**Homo sapiens CLGN, Calmegin (entries 1 to 202 of 405)**

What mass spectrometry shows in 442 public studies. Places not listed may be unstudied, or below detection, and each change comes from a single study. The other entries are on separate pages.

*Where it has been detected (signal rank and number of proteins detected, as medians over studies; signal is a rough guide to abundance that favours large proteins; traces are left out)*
testis	no. 330 of 3900 (2 studies, 150 to 510)
retinal pigment epithelium	no. 580 of 7100 (1 study)
Huh-7 Lunet cells	no. 510 of 2700 (1 study)
NCI-H929 cells	no. 930 of 8500 (1 study)
prostate tumor orthograft (Homo sapiens with Mus musculus)	no. 580 of 3000 (1 study)
Huh7 cells (Homo sapiens with MERS coronavirus)	no. 930 of 6900 (1 study)
T-ALL cells	no. 1100 of 7500 (1 study)
iPSC-derived retinal pigment epithelium	no. 1100 of 7600 (1 study)
diffuse intrinsic pontine glioma cells	no. 670 of 2600 (1 study)
iPSC-derived neural cells	no. 1200 of 8300 (1 study)
Huh7 cells (Homo sapiens with Severe acute respiratory syndrome coronavirus 2)	no. 1200 of 7600 (1 study)
right atrial appendage	no. 850 of 3900 (1 study)
Huh7 cells (Homo sapiens with SARS coronavirus)	no. 1100 of 6500 (1 study)
left atrial appendage	no. 720 of 2200 (1 study)
left ventricle myocardium	no. 800 of 2700 (1 study)
iPSC-derived cardioids	no. 1100 of 4600 (1 study)
OCI-AML3 cells	no. 1000 of 4100 (1 study)
KMS-34 cells	no. 1100 of 4700 (1 study)
right ventricle myocardium	no. 870 of 2600 (1 study)
adrenal gland	no. 1100 of 3600 (1 study)
heart left ventricle	no. 1200 of 4300 (4 studies, 540 to 1300)
AMO-1 cells	no. 1300 of 5300 (1 study)
sperm	no. 1300 of 4500 (6 studies, 170 to 2300)
LM2 cells	no. 1700 of 7400 (1 study)
interventricular septum	no. 1400 of 5400 (1 study)
parietal cortex	no. 1200 of 3700 (1 study)
glioblastoma stem cells	no. 1100 of 2900 (2 studies, 730 to 1400)
VCaP cells	no. 1600 of 6300 (2 studies, 1100 to 2100)
left ventricle	no. 1400 of 5000 (5 studies, 1100 to 2200)
SaOS-2 cells	no. 1500 of 5400 (2 studies, 1300 to 1700)
Hep3B2.1-7 cells	no. 1600 of 6600 (1 study)
prostate cancer cells	no. 1500 of 5500 (2 studies, 900 to 2100)
A673 cells	no. 1600 of 6300 (1 study)
right atrium	no. 1500 of 5200 (2 studies, 1300 to 1700)
Huh7 cells	no. 1800 of 7600 (7 studies, 1100 to 3400)
LNCaP cells	no. 1500 of 5000 (8 studies, middle half 760 to 1600)
hTERT RPE-1 cells	no. 1800 of 7100 (3 studies, 820 to 2800)
cardiac organoids	no. 1500 of 5200 (2 studies, 1500 to 1600)
pancreatic cancer cells	no. 1500 of 5100 (2 studies, 880 to 2200)
293T cells	no. 1900 of 7600 (1 study)
RPE1 cells	no. 1500 of 5100 (2 studies, 1400 to 1700)
heart	no. 1400 of 4200 (3 studies, 760 to 2200)
PC-3 cells	no. 1700 of 6000 (8 studies, middle half 1300 to 2400)
293T cells (Homo sapiens with Severe acute respiratory syndrome coronavirus 2)	no. 2000 of 7600 (1 study)
left atrium	no. 1700 of 5300 (1 study)
PNT1A cells	no. 1700 of 5300 (1 study)
NCI-H660 cells	no. 2200 of 9500 (1 study)
KBM-7 cells	no. 2000 of 7500 (1 study)
iPSC-derived neuronal cells	no. 2000 of 7600 (1 study)
stem cell-derived islets	no. 1600 of 4700 (1 study)
paraganglioma	no. 1400 of 3500 (1 study)
U-87 MG cells	no. 2200 of 7900 (2 studies, 1900 to 2500)
Ishikawa cells	no. 2000 of 6800 (1 study)
ARPE-19 cells	no. 2000 of 6600 (2 studies, 1100 to 3000)
temporal lobe	no. 1600 of 3800 (1 study)
SH-SY5Y cells	no. 2200 of 7500 (12 studies, middle half 2000 to 2800)
MDA-MB-231-LM2 cells	no. 1900 of 5600 (1 study)
iPSC-derived cardiac cells	no. 2100 of 6800 (1 study)
U251 cells	no. 1900 of 5400 (1 study)
occipital cortex	no. 1600 of 3800 (1 study)
Flp-In T-REx 293 cells	no. 2400 of 8300 (1 study)
iPSC-derived cardiomyocytes	no. 2100 of 6000 (5 studies, 990 to 4100)
BE(2)-C cells	no. 2300 of 7400 (1 study)
MKL-1 cells (Homo sapiens with Merkel cell polyomavirus)	no. 1700 of 3900 (1 study)
double-positive cells	no. 2100 of 5800 (1 study)
OV231 cells	no. 2300 of 7200 (1 study)
neural stem cells	no. 2500 of 8400 (2 studies, 1500 to 3500)
COR-L24 cells	no. 2500 of 8500 (1 study)
MCF7-TR cells	no. 1500 of 3100 (1 study)
medulloblastoma	no. 2400 of 7700 (2 studies, 2400 to 2500)
neurons	no. 2100 of 5800 (1 study)
glioma stem cells	no. 2400 of 7000 (3 studies, 1300 to 3800)
medulloblastoma tumor	no. 2600 of 8300 (1 study)
neural progenitor cells	no. 2400 of 7300 (3 studies, 2000 to 3800)
iPSC-derived cortical neurons	no. 2100 of 5500 (2 studies, 1200 to 3000)
vertebra bone marrow	no. 2100 of 5400 (1 study)
podocytes	no. 1500 of 2700 (2 studies, 1300 to 1700)
HepAD38 cells	no. 1900 of 4400 (1 study)
JJN-3 cells	no. 2700 of 8400 (1 study)
Mast97 cells	no. 2800 of 8700 (1 study)
MDA-MB-231 cells	no. 2100 of 4900 (24 studies, middle half 1800 to 2800)
WaGa cells (Homo sapiens with Merkel cell polyomavirus)	no. 1900 of 4000 (1 study)
OVCAR-8 cells	no. 2500 of 6300 (2 studies)
Ewing sarcoma xenograft tumors (Homo sapiens with Mus musculus)	no. 2300 of 5600 (1 study)
iPSC-derived neurons	no. 2600 of 6900 (5 studies, 1600 to 5300)
KCNR cells	no. 2900 of 8700 (1 study)
Kasumi-1 cells	no. 2400 of 5900 (1 study)
HLE-B3 cells	no. 2200 of 4600 (1 study)
T-REx-293 cells	no. 3000 of 8900 (1 study)
A549-hACE2 cells (Homo sapiens with Severe acute respiratory syndrome coronavirus 2)	no. 2600 of 6700 (1 study)
endometrium	no. 2000 of 4000 (1 study)
cerebral organoids	no. 2700 of 6800 (5 studies, 2000 to 4000)
A549-hACE2 cells	no. 2700 of 6700 (1 study)
HMy2.C1R cells	no. 2900 of 7700 (1 study)
pluripotent stem cell-derived neurons	no. 2100 of 4100 (1 study)
C3A cells	no. 1900 of 3400 (1 study)
MOLT-4 cells	no. 2500 of 5600 (2 studies, 1700 to 3300)
NBL-S cells	no. 2100 of 3900 (1 study)
AML cells	no. 2600 of 6000 (1 study)
myocardium	no. 1800 of 2800 (1 study)
HL-60 cells	no. 2500 of 5500 (2 studies, 2300 to 2800)
pancreatic islets	no. 2500 of 5200 (2 studies, 2300 to 2600)
neural stem cell spheroids	no. 1800 of 2600 (1 study)
MAST109 cells	no. 3300 of 8700 (1 study)
differentiated neural progenitor cells	no. 2700 of 5900 (1 study)
glioblastoma cells	no. 3000 of 7200 (3 studies, 1900 to 4200)
U2OS cells	no. 3200 of 8000 (3 studies, 1100 to 4700)
VL-17A cells	no. 2800 of 6100 (1 study)
HepG2 cells	no. 2900 of 6700 (16 studies, middle half 2000 to 3400)
cortical organoids	no. 2500 of 4900 (4 studies, 1600 to 3300)
HEK293T cells	no. 2800 of 5800 (25 studies, middle half 2200 to 3200)
cardiac microtissues	no. 1900 of 2800 (1 study)
DKFZ-BT66 cells	no. 2800 of 5700 (1 study)
stem cell-derived cardiomyocyte aggregates	no. 2300 of 4000 (1 study)
liver	no. 2900 of 6000 (7 studies, 240 to 4900)
iPSC-derived astrocytes	no. 3000 of 6800 (3 studies, 1600 to 4300)
mobilized peripheral blood CD34+ cells	no. 3400 of 8300 (1 study)
A549 cells (Homo sapiens with Influenza A virus)	no. 3500 of 8600 (3 studies, 2800 to 4800)
3D bone model	no. 2200 of 3300 (1 study)
induced neurons	no. 3400 of 7600 (3 studies, 3400 to 4100)
PLB-985 cells	no. 3000 of 5900 (1 study)
THP-1 macrophages (Homo sapiens with Vaccinia virus)	no. 3300 of 7200 (1 study)
MM.1S cells	no. 3100 of 6400 (4 studies, 1700 to 3900)
ME-1 cells	no. 3000 of 5800 (1 study)
A549-ACE2 cells	no. 2900 of 5400 (2 studies, 2300 to 3600)
iPSC-derived midbrain dopaminergic neurons	no. 3300 of 6800 (2 studies, 3200 to 3300)
vertebra	no. 3000 of 5700 (1 study)
Ramos cells	no. 2700 of 4500 (1 study)
meibomian gland carcinoma cells	no. 2500 of 3800 (1 study)
A1847 cells	no. 2700 of 4400 (1 study)
A549 cells (Homo sapiens with Influenza B virus)	no. 3000 of 5300 (1 study)
cultured cancer cells	no. 3800 of 8300 (1 study)
A549-ACE2 cells (Homo sapiens with Severe acute respiratory syndrome coronavirus 2)	no. 3100 of 5400 (2 studies, 2300 to 3800)
H4 cells	no. 3000 of 5100 (1 study)
TIG-3 cells	no. 3400 of 6700 (1 study)
D283 Med cells	no. 4100 of 9600 (1 study)
low-grade serous ovarian carcinoma cell lines	no. 3100 of 5500 (1 study)
HEK293 Flp-In cells	no. 3900 of 8400 (1 study)
brain organoids (Homo sapiens with Oropouche virus)	no. 3100 of 5200 (1 study)
DAOY cells	no. 3600 of 7000 (1 study)
A549 cells	no. 3600 of 6900 (16 studies, middle half 2700 to 3900)
proximal tubular epithelial cells	no. 3400 of 6400 (1 study)
HEK293 cells	no. 3600 of 7100 (27 studies, middle half 2500 to 4600)
GSC456 glioblastoma stem cells	no. 3600 of 7000 (1 study)
22Rv1 cells	no. 3200 of 5600 (6 studies, 1700 to 3900)
dermal fibroblasts	no. 3300 of 5900 (3 studies, 2200 to 4600)
embryonic stem cells	no. 4200 of 9300 (2 studies, 2500 to 5800)
SKM-1 cells	no. 3400 of 6000 (1 study)
OVCAR-3 cells	no. 4000 of 8700 (2 studies, 1800 to 6300)
granulosa cells	no. 3000 of 4600 (1 study)
THP-1 cells	no. 3400 of 6100 (3 studies, 1000 to 4300)
DKFZ-BT40 cells	no. 3300 of 5600 (1 study)
prostate cancer organoids	no. 3700 of 7100 (1 study)
A549 cells (Homo sapiens with Severe acute respiratory syndrome coronavirus 2)	no. 3000 of 4500 (3 studies, 2200 to 3500)
pelvis bone marrow	no. 3300 of 5500 (1 study)
SNU-423 cells	no. 3700 of 6600 (1 study)
HEK293T cells (Homo sapiens with Severe acute respiratory syndrome coronavirus 2)	no. 3300 of 5200 (1 study)
ML-2 cells	no. 3500 of 5800 (1 study)
Jurkat cells	no. 3900 of 7100 (4 studies, 3000 to 4900)
THP-1 macrophages	no. 3700 of 6300 (2 studies)
tumor pericytes	no. 3500 of 5600 (1 study)
1BR3-hTERT cells	no. 4000 of 7400 (1 study)
telencephalic organoids	no. 3600 of 5900 (1 study)
K562 cells	no. 4000 of 6900 (3 studies, 3800 to 4100)
PSN1 cells	no. 4600 of 8900 (1 study)
A549-ACE2 cells (Homo sapiens with Severe acute respiratory syndrome-related coronavirus)	no. 3700 of 5700 (1 study)
cervical squamous cell carcinoma cells	no. 3900 of 6300 (1 study)
LX-2 cells	no. 4200 of 7300 (2 studies, 3700 to 4600)
embryoid bodies	no. 4100 of 7200 (1 study)
SU.86.86 cells	no. 4400 of 7900 (1 study)
HMC3 cells	no. 4500 of 8200 (1 study)
iPSC-derived myoblasts	no. 3800 of 5700 (1 study)
LPS141 cells	no. 4100 of 6600 (1 study)
MCF7 cells	no. 4400 of 7800 (5 studies, 1000 to 5400)
renal proximal tubular epithelial cells	no. 4400 of 7500 (1 study)
KG-1a cells	no. 3900 of 6000 (1 study)
fibroblasts (Homo sapiens with human cytomegalovirus)	no. 4100 of 6600 (1 study)
renal proximal tubular epithelial cells (Homo sapiens with BK polyomavirus)	no. 4400 of 7500 (1 study)
induced pluripotent stem cells	no. 4400 of 7500 (4 studies, 3800 to 5300)
SK-N-BE(2) cells	no. 3800 of 5600 (1 study)
PL-21 cells	no. 3900 of 5700 (1 study)
pancreatic neuroendocrine neoplasm	no. 4300 of 7000 (1 study)
cultured adipocytes	no. 4000 of 6000 (1 study)
JeKo-1 cells	no. 3900 of 5500 (1 study)
ovarian tumor	no. 4700 of 8100 (2 studies, 4600 to 4900)
PEO1 cells	no. 4200 of 6300 (1 study)
HAP1 cells	no. 4700 of 7800 (4 studies, 1400 to 5200)
Calu-3 cells	no. 4600 of 7400 (2 studies)
OV81.2 cells	no. 4500 of 7200 (1 study)
HFFF-TERT fibroblasts (Homo sapiens with Human betaherpesvirus 5)	no. 4800 of 7800 (1 study)
Calu-3 cells (Homo sapiens with Severe acute respiratory syndrome coronavirus 2)	no. 4700 of 7500 (2 studies, 4500 to 4900)
prefrontal cortex	no. 5000 of 8500 (1 study)
HT-1080 cells	no. 5200 of 8900 (1 study)
MFM223 and MDA-MB-231 cells	no. 4600 of 6900 (1 study)
mammary xenograft tumor (Homo sapiens with Mus musculus)	no. 5100 of 8100 (1 study)
urothelial cells	no. 5000 of 7500 (1 study)
LP-1 cells	no. 5200 of 8100 (1 study)
iPSC-derived dopaminergic neurons	no. 5500 of 8800 (1 study)
TT cells	no. 5300 of 8100 (1 study)
OPM-2 cells	no. 5300 of 8100 (1 study)
PANC-1 cells	no. 5300 of 7800 (1 study)
urothelial cells (Homo sapiens with BK polyomavirus)	no. 5200 of 7500 (1 study)